Title: TROAP Tastin in Homo sapiens

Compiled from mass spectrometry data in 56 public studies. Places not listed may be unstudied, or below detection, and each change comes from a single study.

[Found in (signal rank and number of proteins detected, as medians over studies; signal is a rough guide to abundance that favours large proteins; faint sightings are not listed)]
- blastocyst — rank 1900 of 5800 (1 study)
- germinal vesicle oocytes — rank 2000 of 6000 (1 study)
- 2-cell embryo — rank 2100 of 6100 (1 study)
- heart — rank 1800 of 4200 (1 study)
- COR-L24 cells — rank 3800 of 8500 (1 study)
- NCI-H660 cells — rank 4200 of 9500 (1 study)
- 1321N1 cells — rank 4900 of 11000 (1 study)
- K562 cells — rank 4300 of 7900 (6 studies, 3200 to 5500)
- T-REx-293 cells — rank 4900 of 8900 (1 study)
- HEK293T cells — rank 4500 of 7000 (2 studies, 4100 to 4800)
- OCI-Ly1 cells — rank 4800 of 7900 (1 study)
- LP-1 cells — rank 4900 of 8100 (1 study)
- OPM-2 cells — rank 5100 of 8100 (1 study)
- SW480 cells — rank 5100 of 8000 (2 studies, 4600 to 5600)
- NCI-H929 cells — rank 5300 of 8500 (1 study)
- PC-3 cells — rank 5600 of 9000 (1 study)
- D283 Med cells — rank 6000 of 9600 (1 study)
- HEK293 cells — rank 6200 of 10000 (2 studies, 5800 to 6600)
- JJN-3 cells — rank 5700 of 8400 (1 study)
- prostate cancer cells — rank 6700 of 9600 (1 study)
- MDA-MB-468 cells — rank 7100 of 11000 (1 study)
- Huh7 cells — rank 7500 of 11000 (1 study)

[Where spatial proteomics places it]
- cytosol, including cytoskeleton — HCC827 cells, NCI-H322 cells
- microtubule cytoskeleton — HEK293 cells
- nucleus (UniProt gives cytoplasm) — HEK293 cells

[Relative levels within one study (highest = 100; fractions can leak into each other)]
- haematopoietic and lymphoid cancer cell lines 100, stomach cancer cell lines 48, endometrium cancer cell lines 43, large intestine cancer cell lines 42, down to pleura cancer cell lines 18
- COR-L24 cells 100, SU.86.86 cells 6, KYSE-270 cells 5

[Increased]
- riboflavin-deficient vs 1 µM riboflavin medium, 96 h [human A375 melanoma cells]: 1.8-fold (n=5)
- covalent PIN1 inhibitor CL41 vs DMSO [cultured human cells]: 1.9-fold (n=2)
- late basophilic stage vs proerythroblast/early basophilic stage [FACS-sorted erythroid cells from in vitro differentiation of human CD34+ hematopoietic stem and progenitor cells]: 1.6-fold (n=4)
- ATP5F1B knockout vs wild type [human HEK293 cells]: quantified only in ATP5F1B KO (n=3)
- hypoxia (1% O2, 1 week) vs normoxia (21% O2) [human HEK293 wild-type cells]: 2.6-fold (n=3)
- MLN4924 (2 µM, 24 h) vs DMSO [human HEK293T cells]: 2.9-fold (n=3)
- chronic heat stress 39 °C for 1 day vs 37 °C, wild type [human HEK293T cells]: 4.4-fold (n=3)
- chronic heat stress 39 °C for 4 days vs 37 °C, wild type [human HEK293T cells]: 2.2-fold (n=3)
- chronic heat stress 39 °C for 1 day vs 37 °C, Hsp90α knockout [human HEK293T cells]: 3.5-fold (n=3)
- chronic heat stress 39 °C for 4 days vs 37 °C, Hsp90α knockout [human HEK293T cells]: 4.2-fold (n=3)
- chronic heat stress 39 °C for 4 days vs 37 °C, Hsp90β knockout [human HEK293T cells]: 1.5-fold (n=3)
- MG132 vs DMSO in complete medium [human HEK293T cells]: 2.6-fold (n=4)
- MLN4924 vs DMSO in complete medium [human HEK293T cells]: 5.2-fold (n=4)
- MG132 vs DMSO in cysteine-free medium [human HEK293T cells]: 1.7-fold (n=4)
- MLN4924 vs DMSO in cysteine-free medium [human HEK293T cells]: 3.9-fold (n=4)
- 8 uM Bortezomib (4 h) vs untreated, proliferative cells [human IMR90 lung fibroblasts]: 1.8-fold (n=4)
- CD44 siRNA knockdown vs control [human MDA-MB-468 breast cancer cells]: 1.5-fold (n=3)
- talazoparib (50 nM, 48 h) vs DMSO [human MEL202 uveal melanoma cells with SF3B1 R625G mutation]: 2.9-fold (n=3)
- 5 uM brequinar (24 h) vs DMSO [human PaTu-8902 pancreatic cancer cells]: 1.3-fold (n=3)
- 5 uM brequinar (7 days) vs DMSO [human PaTu-8902 pancreatic cancer cells]: 1.9-fold (n=3)
- temozolomide for 3 days vs untreated [human U251 glioblastoma cells under continuous temozolomide treatment]: 2.8-fold (n=5)
- temozolomide for 6 days vs untreated [human U251 glioblastoma cells under continuous temozolomide treatment]: 2.7-fold (n=5)
- temozolomide for 10 days vs untreated [human U251 glioblastoma cells under continuous temozolomide treatment]: 1.9-fold (n=5)
- temozolomide for 13 days vs untreated [human U251 glioblastoma cells under continuous temozolomide treatment]: 2.2-fold (n=5)
- temozolomide for 21 days vs untreated [human U251 glioblastoma cells under continuous temozolomide treatment]: 2.7-fold (n=5)

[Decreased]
- gemcitabine plus JNK-IN-8 vs gemcitabine alone [human A375 melanoma cells]: 2-fold (n=3)
- TM9SF2 knockdown vs non-targeting shRNA control [human H460 lung cancer cells]: 2-fold (n=3)
- gefitinib-resistant HCC827/GR vs parental HCC827 [human HCC827 lung adenocarcinoma cells]: quantified only in HCC827 parental (n=3)
- PHD2 and GSTP1 double knockout vs control [human HT29 colorectal cancer cells]: 4.3-fold (n=3)
- 10 mM FAC with copper vs 10 mM FAC alone [human Huh7 hepatoma cells]: 1.6-fold (n=4)
- Inflachromene (5 days) vs untreated [proliferative early-passage human IMR90 lung fibroblasts]: quantified only in untreated (n=3)
- serum starvation (0.01% FBS, 1 day) vs complete medium [proliferative early-passage human IMR90 lung fibroblasts]: quantified only in untreated (n=3)
- replicative senescence vs proliferative, both treated with 8 uM Bortezomib for 4 h [human IMR90 lung fibroblasts]: 1.6-fold (n=4)
- day 1 vs day 0 of neuronal differentiation [H9 human embryonic stem cells differentiating into induced neurons by NGN2 induction]: 1.4-fold (n=2)
- day 2 vs day 0 of neuronal differentiation [H9 human embryonic stem cells differentiating into induced neurons by NGN2 induction]: 1.8-fold (n=2)
- day 4 vs day 0 of neuronal differentiation [H9 human embryonic stem cells differentiating into induced neurons by NGN2 induction]: 3-fold (n=2)
- day 6 vs day 0 of neuronal differentiation [H9 human embryonic stem cells differentiating into induced neurons by NGN2 induction]: 2.5-fold (n=2); this study has 3 more such comparisons
- 10 nM R1881 vs ethanol vehicle [human LNCaP cells grown in charcoal-stripped serum medium]: quantified only in vehicle (n=3)
- compound T (48 h) vs DMSO [human LNCaP cells]: 2.2-fold (n=3)
- 5 uM brequinar (24 h) vs DMSO [human PaTu-8988T pancreatic cancer cells]: 1.6-fold (n=3)
- compound T (48 h) vs DMSO [human PC3 cells]: 5.3-fold (n=3)
- differentiation for 10 days vs undifferentiated, wild type [human SH-SY5Y neuroblastoma cells]: quantified only in WT undifferentiated (n=3)
- hypoxia vs normoxia, both at pH 6.4 [human SW1222 colorectal cancer cells]: 3.3-fold (n=3)
- acidic pH 6.4 vs pH 7.4, both in hypoxia [human SW1222 colorectal cancer cells]: 2-fold (n=3)
- SW620 vs SW480 cells [human SW620 colorectal adenocarcinoma cells vs human SW480 colorectal adenocarcinoma cells]: 1.6-fold (n=3)
- 2% DMSO vs N2B27 medium without DMSO [human naive pluripotent stem cells differentiated in 2D culture toward trophectoderm]: 1.7-fold

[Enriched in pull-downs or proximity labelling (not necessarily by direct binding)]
- anti-IGF2BP3 pull-down vs control IgG, DMSO vehicle [anti-IGF2BP3 or control IgG immunoprecipitates from human HCT116 cells]: quantified only in IGF2BP3 DMSO (n=3)
- GFP-TRIB3 N-terminal deletion pull-down vs GFP alone [anti-GFP pull-downs from human HEK293T cells transiently expressing GFP-fusion proteins]: 11-fold (n=3)
- BioID-Myc-EYA4 pull-down vs BioID-Myc alone [streptavidin pull-downs of biotinylated proteins from human HEK293T cells expressing BioID-Myc constructs]: 5.3-fold (n=4)
- Flag-Tet2CD pull-down vs empty vector pull-down [anti-FLAG pull-downs from human SW620 colon cancer cells]: quantified only in SW620 Tet2CD (n=3, technical repeats)

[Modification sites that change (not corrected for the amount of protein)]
- S16 phosphorylation (Q12815): MRTX1257 (24 h) vs DMSO [human MIA PaCa-2 pancreatic cancer cells]: 1.8-fold lower (n=4)
- S16 phosphorylation (Q12815): 4 days vs 0 min of differentiation [human pluripotent stem cells differentiating into cerebral organoids]: 1.4-fold lower (n=4)
- S16 phosphorylation (Q12815): 8 days vs 0 min of differentiation [human pluripotent stem cells differentiating into cerebral organoids]: 1.5-fold lower (n=4)
- S16 phosphorylation (Q12815): LB-100 (4 µM, 12 h) vs untreated [human SW-480 colorectal adenocarcinoma cells]: 3-fold higher (n=4)
- S16 phosphorylation (Q12815): MRTX1257 (72 h) vs DMSO [human SW837 colorectal cancer cells]: 1.3-fold lower (n=4)
- S334 phosphorylation (Q12815): MRTX1257 (24 h) vs DMSO [human MIA PaCa-2 pancreatic cancer cells]: 1.3-fold lower (n=4)
- S334 phosphorylation (Q12815): DYRK1A(WT)-SFB overexpression vs parental [human RPE-1 retinal pigment epithelial cells]: 2.9-fold lower (n=4)
- S334 phosphorylation (Q12815): kinase-dead DYRK1A(K188R)-SFB vs wild-type DYRK1A-SFB overexpression [human RPE-1 retinal pigment epithelial cells]: 2.1-fold higher (n=4)
- S98 phosphorylation (Q12815): Salmonella infection (30 min) vs uninfected [human HCT116 cells]: 2.2-fold lower (n=3)
- S98 phosphorylation (Q12815): Salmonella infection (2 h) vs uninfected [human HCT116 cells]: 3.2-fold lower (n=3)
- S98 phosphorylation (Q12815): MRTX1257 (24 h) vs DMSO [human MIA PaCa-2 pancreatic cancer cells]: 1.5-fold lower (n=4)
- S98 phosphorylation (Q12815): vvDD-IL2 vaccinia virus infection vs mock [human PANC-1 pancreatic carcinoma cells]: 1.6-fold lower (n=4)
- S98 phosphorylation (Q12815): LB-100 (4 µM, 12 h) vs untreated [human SW-480 colorectal adenocarcinoma cells]: 2.2-fold higher (n=4)